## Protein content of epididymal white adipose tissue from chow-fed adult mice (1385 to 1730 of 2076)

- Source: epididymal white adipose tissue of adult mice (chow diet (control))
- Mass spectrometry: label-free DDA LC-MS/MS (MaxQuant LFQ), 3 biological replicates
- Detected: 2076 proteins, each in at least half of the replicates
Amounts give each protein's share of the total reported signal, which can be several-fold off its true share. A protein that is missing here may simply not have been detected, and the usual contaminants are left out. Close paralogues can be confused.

rank,gene,amount (ppm),seen in
1385,Sult1a1,32,3/3
1386,Aifm2,32,3/3
1387,Gnpda1,32,3/3
1388,Psmd1,32,3/3
1389,Eif4e,32,3/3
1390,Cd163,32,3/3
1391,Gfus,32,3/3
1392,Prkar2a,32,3/3
1393,Eif5,32,3/3
1394,C4bpa,32,3/3
1395,Dynll2,31,3/3
1396,Clec10a,31,3/3
1397,Fdx1,31,3/3
1398,Galk1,31,3/3
1399,Psmd6,31,2/3
1400,Rab8a,31,3/3
1401,Gpt2,31,3/3
1402,Hmga1,31,3/3
1403,Ubap2l,30,3/3
1404,Arpc1a,30,3/3
1405,Apod,30,3/3
1406,Nfu1,30,3/3
1407,Atp5mj,30,2/3
1408,Fus,30,3/3
1409,Nudc,30,3/3
1410,Trip10,30,3/3
1411,Ubxn1,30,3/3
1412,Mpc1,30,2/3
1413,Atad3a,30,3/3
1414,Lamp2,30,3/3
1415,Rps15,30,3/3
1416,Timm50,30,3/3
1417,Ap3b1,30,3/3
1418,Eno3,30,3/3
1419,Jpt2,30,3/3
1420,Pitpnb,30,3/3
1421,Hmbs,29,3/3
1422,Hnrnpdl,29,3/3
1423,Rnpep,29,3/3
1424,Ube2d2/Ube2d3,29,3/3
1425,Poglut3,29,3/3
1426,Cspg4,29,3/3
1427,P01750,29,3/3
1428,Sh3kbp1,29,3/3
1429,Ppif,29,3/3
1430,Ndufb9,29,3/3
1431,Mpst,29,3/3
1432,Arf4,29,3/3
1433,Smpdl3a,29,3/3
1434,Ppid,29,3/3
1435,Ap1b1,29,3/3
1436,Synpo2,29,3/3
1437,Ap2b1,29,3/3
1438,Plbd1,29,3/3
1439,Stx12,29,2/3
1440,Krt8,28,3/3
1441,Etfrf1,28,2/3
1442,Sorbs3,28,3/3
1443,P01654,28,3/3
1444,Memo1,28,3/3
1445,Ecm1,28,3/3
1446,Bckdhb,28,3/3
1447,Mfap4,28,3/3
1448,Hk1,28,3/3
1449,Psmb8,28,2/3
1450,Htatip2,28,3/3
1451,Aip,28,3/3
1452,Ddx17,28,3/3
1453,Hexa,28,3/3
1454,Fmod,28,3/3
1455,Echdc3,28,3/3
1456,Alyref,28,3/3
1457,C1s1,28,3/3
1458,RTRAF,28,3/3
1459,Pecam1,27,3/3
1460,Ruvbl1,27,3/3
1461,Ndufb1,27,3/3
1462,P01723,27,3/3
1463,C1qb,27,3/3
1464,Ndufs7,27,3/3
1465,Itgam,27,3/3
1466,Ifi35,27,3/3
1467,Stim1,27,3/3
1468,Sdsl,27,3/3
1469,Mcee,27,3/3
1470,Rmdn1,27,3/3
1471,Cdc5l,27,3/3
1472,Cdc37,27,3/3
1473,Farsb,27,3/3
1474,Apeh,27,3/3
1475,Vcan,27,3/3
1476,Stoml2,27,3/3
1477,Mtdh,27,3/3
1478,Gmds,26,3/3
1479,Sf3b5,26,3/3
1480,Igkv6-17,26,3/3
1481,Pir,26,3/3
1482,Uap1,26,3/3
1483,Micos13,26,3/3
1484,Ermp1,26,3/3
1485,Thop1,26,3/3
1486,Aprt,26,3/3
1487,Emc7,26,3/3
1488,Pla2g12a,26,3/3
1489,Psmb10,26,3/3
1490,Ufm1,26,3/3
1491,Man2b2,26,3/3
1492,Glrx,26,3/3
1493,Gstt3,26,3/3
1494,Nars1,26,3/3
1495,Add3,26,3/3
1496,Fgf1,26,3/3
1497,Acad10,25,3/3
1498,Khdrbs1,25,2/3
1499,Itgb2,25,3/3
1500,Slc1a5,25,3/3
1501,Rab35,25,3/3
1502,Dcxr,25,3/3
1503,Tgm2,25,3/3
1504,Cd300lg,25,3/3
1505,Nudt9,25,3/3
1506,Cox7a2,25,3/3
1507,Tubb6,25,3/3
1508,Gns,25,3/3
1509,Cdkn2c,25,3/3
1510,Coro7,25,3/3
1511,Pfas,25,3/3
1512,Fkbp5,25,3/3
1513,Maoa,25,3/3
1514,C1qc,25,3/3
1515,Ube2v2,25,3/3
1516,Sae1,25,3/3
1517,Naca,25,3/3
1518,Stxbp3,25,3/3
1519,Hip1,24,3/3
1520,Mat2b,24,3/3
1521,Amy1,24,3/3
1522,Pdcd6,24,3/3
1523,Plec,24,3/3
1524,Mfge8,24,3/3
1525,Tbcb,24,3/3
1526,Pon1,24,3/3
1527,Myof,24,3/3
1528,Rgn,24,3/3
1529,Esam,24,3/3
1530,Ly6c1,24,3/3
1531,Plbd2,24,3/3
1532,Psmd5,24,3/3
1533,Vps4b,24,3/3
1534,Ptges2,24,3/3
1535,Fhl3,24,3/3
1536,Nenf,24,3/3
1537,Cryzl1,24,3/3
1538,Emc10,24,3/3
1539,Qki,23,3/3
1540,Ide,23,3/3
1541,Dhrs7,23,3/3
1542,Pcbd2,23,3/3
1543,Emc8,23,3/3
1544,Itsn1,23,3/3
1545,Rbmxl1/Rbmx,23,3/3
1546,Dpy30,23,3/3
1547,Creg1,23,3/3
1548,Cd2ap,23,3/3
1549,Ccdc124,23,3/3
1550,Dglucy,23,3/3
1551,Samm50,23,3/3
1552,Gcdh,23,3/3
1553,Mesd,23,3/3
1554,Lamtor2,23,3/3
1555,Selenof,23,3/3
1556,Pglyrp2,23,3/3
1557,Sorbs2,23,3/3
1558,Cox7c,23,3/3
1559,Cops3,22,3/3
1560,Etf1,22,3/3
1561,Sumf2,22,3/3
1562,Gfm1,22,3/3
1563,Edf1,22,3/3
1564,Chordc1,22,3/3
1565,Acad8,22,3/3
1566,Ssr4,22,3/3
1567,Rab11fip5,22,3/3
1568,Pin4,22,3/3
1569,Echdc2,22,2/3
1570,Abhd11,22,3/3
1571,Ubl4a,22,3/3
1572,Lztfl1,22,3/3
1573,Kpna4,22,3/3
1574,Spink2,22,3/3
1575,Ppp5c,22,3/3
1576,Prrc1,22,3/3
1577,Skic8,21,3/3
1578,Txnrd2,21,3/3
1579,Sgce,21,3/3
1580,Vbp1,21,3/3
1581,Gng11,21,3/3
1582,Hypk,21,3/3
1583,Fmo2,21,2/3
1584,Acp6,21,3/3
1585,Ndufaf2,21,3/3
1586,Amy2a5,21,3/3
1587,Cand1,21,3/3
1588,Adi1,21,3/3
1589,Ccdc47,21,3/3
1590,Col4a2,21,3/3
1591,Strn3,21,3/3
1592,Acad11,21,3/3
1593,Lsm6,21,3/3
1594,Cisd3,21,3/3
1595,Gna13,21,3/3
1596,Arpin,21,3/3
1597,Lyplal1,21,3/3
1598,Ctnnb1,21,3/3
1599,Prcp,21,3/3
1600,Coasy,21,3/3
1601,Abhd12,21,3/3
1602,Tomm70,21,3/3
1603,Rala,21,3/3
1604,Ube2m,21,2/3
1605,Ppp2r5a,20,3/3
1606,Cd93,20,3/3
1607,Ppp3ca,20,3/3
1608,Bub3,20,3/3
1609,Arsa,20,3/3
1610,Sqor,20,3/3
1611,Eml2,20,3/3
1612,Htra2,20,3/3
1613,Hmgcl,20,3/3
1614,Casp8,20,3/3
1615,Lxn,20,3/3
1616,Ppp1r12a,20,3/3
1617,Dnaja3,20,3/3
1618,M6pr,20,3/3
1619,Cdc42ep1,20,3/3
1620,Srsf6,20,3/3
1621,Chmp5,20,3/3
1622,Afdn,20,3/3
1623,Qars1,20,3/3
1624,F13b,20,3/3
1625,Gmpr2,20,3/3
1626,Myadm,20,3/3
1627,Snrnp70,20,3/3
1628,Hspa12b,20,3/3
1629,Arpc5l,20,3/3
1630,Acaa1b,20,3/3
1631,Fbl,19,3/3
1632,Oxsr1,19,3/3
1633,Ddx6,19,3/3
1634,Tcea1,19,3/3
1635,Abat,19,3/3
1636,Tfam,19,3/3
1637,Rpl36a,19,3/3
1638,Ahsa1,19,3/3
1639,Ndufa11,19,3/3
1640,Agpat2,19,3/3
1641,Psmd14,19,3/3
1642,Ggt5,19,3/3
1643,Hs1bp3,19,3/3
1644,Cd34,19,3/3
1645,Scrn3,19,3/3
1646,Arl3,19,3/3
1647,Hfe,19,2/3
1648,Igf2r,19,3/3
1649,Gatd1,19,3/3
1650,Epb41l1,19,3/3
1651,Sephs1,18,3/3
1652,Gnao1,18,3/3
1653,Fahd2a,18,3/3
1654,Scamp3,18,2/3
1655,Ptrh2,18,3/3
1656,Gmppb,18,3/3
1657,Uqcr10,18,3/3
1658,Kyat3,18,3/3
1659,Gmps,18,3/3
1660,Gimap4,18,3/3
1661,Eif2a,18,3/3
1662,Pym1,18,3/3
1663,C1ra/C1rb,18,3/3
1664,As3mt,18,3/3
1665,Farsa,18,3/3
1666,Gga1,18,3/3
1667,Scarb2,18,3/3
1668,Igkv5-48,18,3/3
1669,Nqo1,18,2/3
1670,Pea15,18,3/3
1671,Nudt2,18,3/3
1672,Pltp,18,3/3
1673,Sirt5,18,3/3
1674,P01800,18,3/3
1675,Erlec1,18,3/3
1676,Fbp1,18,3/3
1677,Asns,18,3/3
1678,Nqo2,18,3/3
1679,Rai14,18,2/3
1680,Tmed5,18,2/3
1681,Mlec,18,2/3
1682,Ilf3,18,3/3
1683,Cpn1,17,3/3
1684,Rras2,17,3/3
1685,Kank2,17,3/3
1686,Rheb,17,3/3
1687,Mettl26,17,3/3
1688,Erap1,17,2/3
1689,Pcna,17,3/3
1690,Cuta,17,3/3
1691,Bche,17,3/3
1692,Cr1l,17,3/3
1693,Anp32b,17,3/3
1694,Pepd,17,3/3
1695,Rab5a,17,2/3
1696,Snx9,17,3/3
1697,Lpin1,17,3/3
1698,Tuba4a,17,3/3
1699,Cdk5,17,3/3
1700,Cirbp,17,2/3
1701,Dync1li2,17,3/3
1702,Acot7,17,3/3
1703,Reep6,17,3/3
1704,Dlg1,17,3/3
1705,Pmpcb,17,3/3
1706,Cd200,17,2/3
1707,Tom1,17,3/3
1708,Zbtb8os,17,2/3
1709,Nudt21,16,3/3
1710,Parp3,16,3/3
1711,Arsb,16,3/3
1712,Naa50,16,3/3
1713,Tom1l2,16,3/3
1714,Pnpt1,16,3/3
1715,Nipsnap1,16,3/3
1716,Pgam5,16,2/3
1717,Septin4,16,2/3
1718,Snap29,16,3/3
1719,Hgfac,16,3/3
1720,Cd38,16,3/3
1721,Tkfc,16,3/3
1722,Ilf2,16,3/3
1723,Papss2,16,2/3
1724,Ndufb2,16,3/3
1725,Pxn,16,2/3
1726,Rbx1,16,3/3
1727,Ykt6,16,3/3
1728,B3glct,16,3/3
1729,Hmgcs2,16,3/3
1730,Fbn1,16,3/3